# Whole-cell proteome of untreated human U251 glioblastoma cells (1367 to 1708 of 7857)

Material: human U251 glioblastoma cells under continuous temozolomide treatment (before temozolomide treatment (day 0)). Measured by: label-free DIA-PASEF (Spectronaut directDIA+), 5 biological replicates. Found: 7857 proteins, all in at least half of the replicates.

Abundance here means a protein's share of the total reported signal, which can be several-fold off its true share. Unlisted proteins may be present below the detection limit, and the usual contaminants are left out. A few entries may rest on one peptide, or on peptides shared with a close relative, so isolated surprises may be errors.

Symbol,Protein,Share (%)
QTRT1,Queuine tRNA-ribosyltransferase catalytic subunit 1,0.012
PCNP,PEST proteolytic signal-containing nuclear protein,0.012
UQCRQ,Cytochrome b-c1 complex subunit 8,0.012
PWP2,Periodic tryptophan protein 2 homolog,0.012
ANO10,Anoctamin-10,0.012
UBE2S,Ubiquitin-conjugating enzyme E2 S,0.012
ACADSB,"Short/branched chain specific acyl-CoA dehydrogenase, mitochondrial",0.012
CACHD1,VWFA and cache domain-containing protein 1,0.012
GSK3A,Glycogen synthase kinase-3 alpha,0.012
EDC4,Enhancer of mRNA-decapping protein 4,0.012
SSRP1,FACT complex subunit SSRP1,0.012
ARHGEF1,Rho guanine nucleotide exchange factor 1,0.012
FIS1,Mitochondrial fission 1 protein,0.012
TP53,Cellular tumor antigen p53,0.012
COPS3,COP9 signalosome complex subunit 3,0.012
LMAN1,Protein ERGIC-53,0.012
PBK,Lymphokine-activated killer T-cell-originated protein kinase,0.012
CORO1B,Coronin-1B,0.011
TRMT112,Multifunctional methyltransferase subunit TRM112-like protein,0.011
RECQL,ATP-dependent DNA helicase Q1,0.011
PPP3CA,Protein phosphatase 3 catalytic subunit alpha,0.011
PAIP1,Polyadenylate-binding protein-interacting protein 1,0.011
ARFRP1,ADP-ribosylation factor-related protein 1,0.011
COPS4,COP9 signalosome complex subunit 4,0.011
TCOF1,Treacle protein,0.011
KIFBP,KIF-binding protein,0.011
RFC1,Replication factor C subunit 1,0.011
AACS,Acetoacetyl-CoA synthetase,0.011
ECPAS,Proteasome adapter and scaffold protein ECM29,0.011
COX5A,"Cytochrome c oxidase subunit 5A, mitochondrial",0.011
MYEF2,Myelin expression factor 2,0.011
NOLC1,Nucleolar and coiled-body phosphoprotein 1,0.011
SPCS3,Signal peptidase complex subunit 3,0.011
IARS2,"Isoleucine--tRNA ligase, mitochondrial",0.011
CSRP2,Cysteine and glycine-rich protein 2,0.011
NT5E,5'-nucleotidase,0.011
CLINT1,Clathrin interactor 1,0.011
NUP88,Nuclear pore complex protein Nup88,0.011
GPM6A,Neuronal membrane glycoprotein M6-a,0.011
IGF2BP3,Insulin-like growth factor 2 mRNA-binding protein 3,0.011
MT-CO1,Cytochrome c oxidase subunit 1,0.011
BCAT1,"Branched-chain-amino-acid aminotransferase, cytosolic",0.011
TST,Thiosulfate sulfurtransferase,0.011
MRPL11,Large ribosomal subunit protein uL11m,0.011
TPT1,Translationally-controlled tumor protein,0.011
BAX,Apoptosis regulator BAX,0.011
NXF1,Nuclear RNA export factor 1,0.011
MICAL1,[F-actin]-monooxygenase MICAL1,0.011
FTSJ3,pre-rRNA 2'-O-ribose RNA methyltransferase FTSJ3,0.011
GTF2F2,General transcription factor IIF subunit 2,0.011
SLC16A3,Monocarboxylate transporter 4,0.011
RTF1,RNA polymerase-associated protein RTF1 homolog,0.011
NEDD8,Ubiquitin-like protein NEDD8,0.011
ALDH16A1,Aldehyde dehydrogenase family 16 member A1,0.011
NUCB1,Nucleobindin-1,0.011
PTPN11,Tyrosine-protein phosphatase non-receptor type 11,0.011
COX11,"Cytochrome c oxidase assembly protein COX11, mitochondrial",0.011
GEMIN5,Gem-associated protein 5,0.011
SAP18,Histone deacetylase complex subunit SAP18,0.011
GATAD2A,Transcriptional repressor p66-alpha,0.011
RRAS2,Ras-related protein R-Ras2,0.011
PYGL,"Glycogen phosphorylase, liver form",0.011
RPS29,Small ribosomal subunit protein uS14,0.011
NOSIP,Nitric oxide synthase-interacting protein,0.011
IMP4,U3 small nucleolar ribonucleoprotein protein IMP4,0.011
G3BP1,Ras GTPase-activating protein-binding protein 1,0.011
ACTR1A,Alpha-centractin,0.011
ADAMTS14,A disintegrin and metalloproteinase with thrombospondin motifs 14,0.011
TXNL1,Thioredoxin-like protein 1,0.011
G3BP2,Ras GTPase-activating protein-binding protein 2,0.011
NUP133,Nuclear pore complex protein Nup133,0.011
LAMP2,Lysosome-associated membrane glycoprotein 2,0.011
VASP,Vasodilator-stimulated phosphoprotein,0.011
CERS2,Ceramide synthase 2,0.011
ZNF428,Zinc finger protein 428,0.011
CTSA,Lysosomal protective protein,0.011
AP1S1,AP-1 complex subunit sigma-1A,0.011
SLC25A20,Mitochondrial carnitine/acylcarnitine carrier protein,0.011
TNKS1BP1,182 kDa tankyrase-1-binding protein,0.011
MRPS28,Small ribosomal subunit protein bS1m,0.011
UFL1,E3 UFM1-protein ligase 1,0.011
CBR3,Carbonyl reductase [NADPH] 3,0.011
SNW1,SNW domain-containing protein 1,0.011
CNPY3,Protein canopy homolog 3,0.011
BTF3,Transcription factor BTF3,0.011
LSM3,U6 snRNA-associated Sm-like protein LSm3,0.011
OSTF1,Osteoclast-stimulating factor 1,0.011
RAPH1,Ras-associated and pleckstrin homology domains-containing protein 1,0.011
CSTF1,Cleavage stimulation factor subunit 1,0.011
SRSF10,Serine/arginine-rich splicing factor 10,0.011
EMC2,ER membrane protein complex subunit 2,0.011
VAMP2,Vesicle-associated membrane protein 2,0.011
UTP6,U3 small nucleolar RNA-associated protein 6 homolog,0.011
DYNC1I2,Cytoplasmic dynein 1 intermediate chain 2,0.011
PDS5A,Sister chromatid cohesion protein PDS5 homolog A,0.011
NUDT5,ADP-sugar pyrophosphatase,0.011
ABCD3,ATP-binding cassette sub-family D member 3,0.011
SNTB2,Beta-2-syntrophin,0.011
RHOA,Transforming protein RhoA,0.011
FLII,Protein flightless-1 homolog,0.011
DYNC1LI1,Cytoplasmic dynein 1 light intermediate chain 1,0.011
CHERP,Calcium homeostasis endoplasmic reticulum protein,0.011
YAP1,Transcriptional coactivator YAP1,0.011
EXOSC8,Exosome complex component RRP43,0.011
DHX30,ATP-dependent RNA helicase DHX30,0.011
MALT1,Mucosa-associated lymphoid tissue lymphoma translocation protein 1,0.011
ETFB,Electron transfer flavoprotein subunit beta,0.011
CLPX,"ATP-dependent clpX-like chaperone, mitochondrial",0.011
PSMD7,26S proteasome non-ATPase regulatory subunit 7,0.011
DCTN1,Dynactin subunit 1,0.011
PNPT1,"Polyribonucleotide nucleotidyltransferase 1, mitochondrial",0.011
MDN1,Midasin,0.011
USP10,Ubiquitin carboxyl-terminal hydrolase 10,0.011
UBA6,Ubiquitin-like modifier-activating enzyme 6,0.011
PUS7,Pseudouridylate synthase 7 homolog,0.011
LSS,Lanosterol synthase,0.011
DAP3,Small ribosomal subunit protein mS29,0.011
GGCT,Gamma-glutamylcyclotransferase,0.011
SMARCA4,SWI/SNF-related matrix-associated actin-dependent regulator of chromatin subfamily A member 4,0.011
PPP2R2A,Serine/threonine-protein phosphatase 2A 55 kDa regulatory subunit B alpha isoform,0.011
CRAT,Carnitine O-acetyltransferase,0.01
NUP214,Nuclear pore complex protein Nup214,0.01
UBE2Z,Ubiquitin-conjugating enzyme E2 Z,0.01
POP1,Ribonucleases P/MRP protein subunit POP1,0.01
PRKAA1,5'-AMP-activated protein kinase catalytic subunit alpha-1,0.01
EHD4,EH domain-containing protein 4,0.01
NCOA5,Nuclear receptor coactivator 5,0.01
CELF1,CUGBP Elav-like family member 1,0.01
ITGAV,Integrin alpha-V,0.01
ACIN1,Apoptotic chromatin condensation inducer in the nucleus,0.01
PLXNB2,Plexin-B2,0.01
ERCC3,General transcription and DNA repair factor IIH helicase/translocase subunit XPB,0.01
KIF2C,Kinesin-like protein KIF2C,0.01
TMA7,Translation machinery-associated protein 7,0.01
HUWE1,E3 ubiquitin-protein ligase HUWE1,0.01
NNT,"NAD(P) transhydrogenase, mitochondrial",0.01
SGPL1,Sphingosine-1-phosphate lyase 1,0.01
POLR2E,"DNA-directed RNA polymerases I, II, and III subunit RPABC1",0.01
SEC13,Protein SEC13 homolog,0.01
PIN1,Peptidyl-prolyl cis-trans isomerase NIMA-interacting 1,0.01
WASHC4,WASH complex subunit 4,0.01
LSM7,U6 snRNA-associated Sm-like protein LSm7,0.01
UACA,Uveal autoantigen with coiled-coil domains and ankyrin repeats,0.01
TNC,Tenascin,0.01
DDX27,Probable ATP-dependent RNA helicase DDX27,0.01
EXOSC6,Exosome complex component MTR3,0.01
PC,"Pyruvate carboxylase, mitochondrial",0.01
PTGFRN,Prostaglandin F2 receptor negative regulator,0.01
CHD3,Chromodomain-helicase-DNA-binding protein 3,0.01
EIF5,Eukaryotic translation initiation factor 5,0.01
NPTN,Neuroplastin,0.01
PDK1,"[Pyruvate dehydrogenase (acetyl-transferring)] kinase isozyme 1, mitochondrial",0.01
ABCD4,Lysosomal cobalamin transporter ABCD4,0.01
AIMP1,Aminoacyl tRNA synthase complex-interacting multifunctional protein 1,0.01
RBX1,E3 ubiquitin-protein ligase RBX1,0.01
NUP54,Nucleoporin p54,0.01
RBM22,Pre-mRNA-splicing factor RBM22,0.01
NFIB,Nuclear factor 1 B-type,0.01
EMG1,Ribosomal RNA small subunit methyltransferase NEP1,0.01
TK1,"Thymidine kinase, cytosolic",0.01
NDUFV3,"NADH dehydrogenase [ubiquinone] flavoprotein 3, mitochondrial",0.01
ARHGEF2,Rho guanine nucleotide exchange factor 2,0.01
DPM1,Dolichol-phosphate mannosyltransferase subunit 1,0.01
ADAR,Double-stranded RNA-specific adenosine deaminase,0.01
SNRPF,Small nuclear ribonucleoprotein F,0.01
DCPS,m7GpppX diphosphatase,0.01
SMARCC1,SWI/SNF complex subunit SMARCC1,0.01
IGF2R,Cation-independent mannose-6-phosphate receptor,0.01
PIR,Pirin,0.01
OGA,Protein O-GlcNAcase,0.01
RABL6,Rab-like protein 6,0.01
POLE3,DNA polymerase epsilon subunit 3,0.01
RAD21,Double-strand-break repair protein rad21 homolog,0.01
SORT1,Sortilin,0.01
S100A13,Protein S100-A13,0.01
FERMT2,Fermitin family homolog 2,0.01
ATP2B1,Plasma membrane calcium-transporting ATPase 1,0.01
PCBD1,Pterin-4-alpha-carbinolamine dehydratase,0.01
LEMD2,LEM domain-containing protein 2,0.01
CRYZ,Quinone oxidoreductase,0.01
PDPR,"Pyruvate dehydrogenase phosphatase regulatory subunit, mitochondrial",0.01
DIDO1,Death-inducer obliterator 1,0.0099
PGP,Glycerol-3-phosphate phosphatase,0.0099
PIGT,GPI-anchor transamidase component PIGT,0.0099
CPSF1,Cleavage and polyadenylation specificity factor subunit 1,0.0099
MRPL21,Large ribosomal subunit protein bL21m,0.0099
RSU1,Ras suppressor protein 1,0.0098
NIPSNAP1,Protein NipSnap homolog 1,0.0098
TMED5,Transmembrane emp24 domain-containing protein 5,0.0098
GIGYF2,GRB10-interacting GYF protein 2,0.0098
PTPA,Serine/threonine-protein phosphatase 2A activator,0.0098
MAK16,Protein MAK16 homolog,0.0098
AURKAIP1,Small ribosomal subunit protein mS38,0.0098
RRP1B,Ribosomal RNA processing protein 1 homolog B,0.0098
EFHD1,EF-hand domain-containing protein D1,0.0098
RAB12,Ras-related protein Rab-12,0.0098
ILKAP,Integrin-linked kinase-associated serine/threonine phosphatase 2C,0.0098
RNF114,E3 ubiquitin-protein ligase RNF114,0.0098
GPC4,Glypican-4,0.0098
PAPSS1,Bifunctional 3'-phosphoadenosine 5'-phosphosulfate synthase 1,0.0098
KLC1,Kinesin light chain 1,0.0097
FOXP4,Forkhead box protein P4,0.0097
GMPPB,Mannose-1-phosphate guanylyltransferase catalytic subunit beta,0.0097
FLNC,Filamin-C,0.0097
PBRM1,Protein polybromo-1,0.0097
UBFD1,Ubiquitin domain-containing protein UBFD1,0.0097
SNX12,Sorting nexin-12,0.0097
U2AF2,Splicing factor U2AF 65 kDa subunit,0.0097
GALNT2,Polypeptide N-acetylgalactosaminyltransferase 2,0.0097
FTH1,Ferritin heavy chain,0.0097
BROX,BRO1 domain-containing protein BROX,0.0097
TMEM165,Putative divalent cation/proton antiporter TMEM165,0.0096
EIF2B5,Translation initiation factor eIF2B subunit epsilon,0.0096
EGFR,Epidermal growth factor receptor,0.0096
OGFR,Opioid growth factor receptor,0.0096
ARFGAP2,ADP-ribosylation factor GTPase-activating protein 2,0.0096
VPS26A,Vacuolar protein sorting-associated protein 26A,0.0096
DPYSL5,Dihydropyrimidinase-related protein 5,0.0096
NUCKS1,Nuclear ubiquitous casein and cyclin-dependent kinase substrate 1,0.0096
AK1,Adenylate kinase isoenzyme 1,0.0096
WDR5,WD repeat-containing protein 5,0.0096
EXOSC5,Exosome complex component RRP46,0.0096
RRM1,Ribonucleoside-diphosphate reductase large subunit,0.0096
GMDS,"GDP-mannose 4,6 dehydratase",0.0096
CBX1,Chromobox protein homolog 1,0.0096
CARS1,"Cysteine--tRNA ligase, cytoplasmic",0.0096
RPAP3,RNA polymerase II-associated protein 3,0.0096
PITRM1,"Presequence protease, mitochondrial",0.0096
PREB,Guanine nucleotide-exchange factor SEC12,0.0096
UBE2R2,Ubiquitin-conjugating enzyme E2 R2,0.0095
DR1,Protein Dr1,0.0095
MACF1,"Microtubule-actin cross-linking factor 1, isoforms 1/2/3/4/5",0.0095
ACOT9,"Acyl-coenzyme A thioesterase 9, mitochondrial",0.0095
DRG1,Developmentally-regulated GTP-binding protein 1,0.0095
TSR1,Pre-rRNA-processing protein TSR1 homolog,0.0095
PRRC1,Protein PRRC1,0.0095
CHMP1A,Charged multivesicular body protein 1a,0.0094
HP1BP3,Heterochromatin protein 1-binding protein 3,0.0094
HGS,Hepatocyte growth factor-regulated tyrosine kinase substrate,0.0094
POLD1,DNA polymerase delta catalytic subunit,0.0094
SLC25A11,Mitochondrial 2-oxoglutarate/malate carrier protein,0.0094
ABCB6,ATP-binding cassette sub-family B member 6,0.0094
TMEM214,Transmembrane protein 214,0.0094
SCD,Stearoyl-CoA desaturase,0.0094
MRPL43,Large ribosomal subunit protein mL43,0.0094
ABI2,Abl interactor 2,0.0094
AHCYL2,Adenosylhomocysteinase 3,0.0094
CUL4A,Cullin-4A,0.0094
NIT1,Deaminated glutathione amidase,0.0094
MRPL53,Large ribosomal subunit protein mL53,0.0094
NDUFA10,"NADH dehydrogenase [ubiquinone] 1 alpha subcomplex subunit 10, mitochondrial",0.0094
MRPL17,Large ribosomal subunit protein bL17m,0.0093
MIX23,Protein MIX23,0.0093
GOLM1,Golgi membrane protein 1,0.0093
UBE2A,Ubiquitin-conjugating enzyme E2 A,0.0093
UBQLN1,Ubiquilin-1,0.0093
RALA,Ras-related protein Ral-A,0.0093
EIF2AK2,"Interferon-induced, double-stranded RNA-activated protein kinase",0.0093
RB1,Retinoblastoma-associated protein,0.0093
HSPBP1,Hsp70-binding protein 1,0.0093
FAM50A,Protein FAM50A,0.0093
MAP2K1,Dual specificity mitogen-activated protein kinase kinase 1,0.0093
MRPL38,Large ribosomal subunit protein mL38,0.0093
LARP4,La-related protein 4,0.0093
PPFIA1,Liprin-alpha-1,0.0092
BRIX1,Ribosome biogenesis protein BRX1 homolog,0.0092
MAGT1,Dolichyl-diphosphooligosaccharide--protein glycosyltransferase subunit MAGT1,0.0092
ASF1B,Histone chaperone ASF1B,0.0092
ALMS1,Centrosome-associated protein ALMS1,0.0092
SPCS1,Signal peptidase complex subunit 1,0.0092
COPG2,Coatomer subunit gamma-2,0.0092
AMPD2,AMP deaminase 2,0.0092
HEBP2,Heme-binding protein 2,0.0092
LIN7A,Protein lin-7 homolog A,0.0091
DNAJC9,DnaJ homolog subfamily C member 9,0.0091
FAH,Fumarylacetoacetase,0.0091
YLPM1,YLP motif-containing protein 1,0.0091
PAK1,Serine/threonine-protein kinase PAK 1,0.0091
ARL2,ADP-ribosylation factor-like protein 2,0.0091
APPL1,DCC-interacting protein 13-alpha,0.0091
CSTF3,Cleavage stimulation factor subunit 3,0.0091
SETD7,Histone-lysine N-methyltransferase SETD7,0.0091
ARHGEF7,Rho guanine nucleotide exchange factor 7,0.0091
NDUFS5,NADH dehydrogenase [ubiquinone] iron-sulfur protein 5,0.0091
AASS,"Alpha-aminoadipic semialdehyde synthase, mitochondrial",0.009
CA2,Carbonic anhydrase 2,0.009
RELA,Transcription factor p65,0.009
TBCD,Tubulin-specific chaperone D,0.009
UTP18,U3 small nucleolar RNA-associated protein 18 homolog,0.009
TMX3,Protein disulfide-isomerase TMX3,0.009
COPS2,COP9 signalosome complex subunit 2,0.009
SPCS2,Signal peptidase complex subunit 2,0.009
PPP1R14B,Protein phosphatase 1 regulatory subunit 14B,0.009
TRIM2,Tripartite motif-containing protein 2,0.009
GLG1,Golgi apparatus protein 1,0.009
TBL3,Transducin beta-like protein 3,0.009
NKRF,NF-kappa-B-repressing factor,0.009
CUL3,Cullin-3,0.009
TMSB10,Thymosin beta-10,0.0089
FAHD2A,"Oxaloacetate tautomerase FAHD2A, mitochondrial",0.0089
UAP1,UDP-N-acetylhexosamine pyrophosphorylase,0.0089
ZNF207,BUB3-interacting and GLEBS motif-containing protein ZNF207,0.0089
TSPO,Translocator protein,0.0089
DDX42,ATP-dependent RNA helicase DDX42,0.0089
COL14A1,Collagen alpha-1(XIV) chain,0.0089
TNPO1,Transportin-1,0.0089
EIF4G3,Eukaryotic translation initiation factor 4 gamma 3,0.0089
ABL2,Tyrosine-protein kinase ABL2,0.0089
CPT1A,"Carnitine O-palmitoyltransferase 1, liver isoform",0.0089
SUGP2,SURP and G-patch domain-containing protein 2,0.0089
SLFN11,Schlafen family member 11,0.0089
RAB31,Ras-related protein Rab-31,0.0089
RAD50,DNA repair protein RAD50,0.0089
TRMT10C,tRNA methyltransferase 10 homolog C,0.0089
PSMB8,Proteasome subunit beta type-8,0.0088
CHLSN,Protein cholesin,0.0088
XPO7,Exportin-7,0.0088
CCSER2,Serine-rich coiled-coil domain-containing protein 2,0.0088
AVIL,Advillin,0.0088
UBL4A,Ubiquitin-like protein 4A,0.0088
SYNGR2,Synaptogyrin-2,0.0088
RAB34,Ras-related protein Rab-34,0.0088
NUP155,Nuclear pore complex protein Nup155,0.0088
TAPBP,Tapasin,0.0088
ATP6V1E1,V-type proton ATPase subunit E 1,0.0088
C12orf57,Protein C10,0.0088
PITPNA,Phosphatidylinositol transfer protein alpha isoform,0.0088
CISD2,CDGSH iron-sulfur domain-containing protein 2,0.0088
NDUFB3,NADH dehydrogenase [ubiquinone] 1 beta subcomplex subunit 3,0.0088
RBM26,RNA-binding protein 26,0.0087
MTCH1,Mitochondrial carrier homolog 1,0.0087
CTNNB1,Catenin beta-1,0.0087
MVD,Diphosphomevalonate decarboxylase,0.0087
LAMB2,Laminin subunit beta-2,0.0087
NLN,"Neurolysin, mitochondrial",0.0087
OPA1,"Dynamin-like GTPase OPA1, mitochondrial",0.0087
GNB4,Guanine nucleotide-binding protein subunit beta-4,0.0087
STK4,Serine/threonine-protein kinase 4,0.0087
CRYBG1,Beta/gamma crystallin domain-containing protein 1,0.0087
TPM1,Tropomyosin alpha-1 chain,0.0087
PLOD2,"Procollagen-lysine,2-oxoglutarate 5-dioxygenase 2",0.0087
MRPS22,Small ribosomal subunit protein mS22,0.0087